phb-1 (Mitochondrial prohibitin complex protein 1), Caenorhabditis elegans

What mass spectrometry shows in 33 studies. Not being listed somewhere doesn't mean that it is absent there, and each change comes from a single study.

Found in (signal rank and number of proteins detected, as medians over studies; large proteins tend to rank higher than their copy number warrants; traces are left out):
gravid adult — rank 160 of 3400 (1 study)
germline — rank 87 of 720 (1 study)
gonad — rank 160 of 2500 (1 study)
whole body — rank 270 of 5100 (8 studies, middle half 230 to 330)
larva — rank 260 of 3300 (1 study)
L4 larva — rank 290 of 3800 (2 studies, 200 to 370)
young adult — rank 260 of 3000 (4 studies, 130 to 340)
adult worm — rank 240 of 2100 (1 study)
whole organism — rank 380 of 3800 (7 studies, 150 to 540)
intestine — rank 310 of 2100 (1 study)
dauer larva — rank 370 of 3100 (1 study)
whole animal — rank 500 of 4700 (4 studies, 310 to 820)
whole worm — rank 350 of 1400 (1 study)
embryo — rank 1200 of 1900 (1 study)

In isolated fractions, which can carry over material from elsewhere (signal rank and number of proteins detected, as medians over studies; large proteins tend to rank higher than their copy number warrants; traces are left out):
whole animal, polysomes — rank 97 of 2900 (1 study)
whole animal, insoluble fraction — rank 130 of 3900 (1 study)
L4 larva, mitochondria — rank 180 of 5900 (1 study)
whole-animal lysate, insoluble fraction — rank 350 of 2700 (1 study)
larva, soluble fraction — rank 200 of 790 (1 study)

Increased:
L3 larvae (exiting dauer) vs dauer larvae — whole daf-2(e1370) mutant Caenorhabditis elegans larvae — 1.6× (n=3)
ncl-1 RNAi vs control RNAi at adult day 12 — whole adult Caenorhabditis elegans worms fed E. coli HT115 — 1.5× (n=5)

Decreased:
adult day 10 vs adult day 1 — single whole adult Caenorhabditis elegans worms — 1.7× (n=10)
adult day 5 vs adult day 1 — single whole adult Caenorhabditis elegans worms — 1.9× (n=11)
day 6 vs day 0, wild type — insoluble protein aggregates from Caenorhabditis elegans — 2.1× (n=3)
added Sip1 vs no added chaperone — soluble fraction of lysate from non-synchronized hsp-17 deletion Caenorhabditis elegans heated at 37 °C — 1.7× (n=4)
added Sip1 vs no added chaperone — insoluble fraction of lysate from non-synchronized hsp-17 deletion Caenorhabditis elegans heated at 37 °C — 2× (n=4)
adult day 12 vs adult day 2, both control RNAi — whole adult Caenorhabditis elegans worms fed E. coli HT115 — 1.5× (n=5)

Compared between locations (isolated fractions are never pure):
gonad vs intestine, single-worm tissue — Caenorhabditis elegans — 1.9× higher (n=6)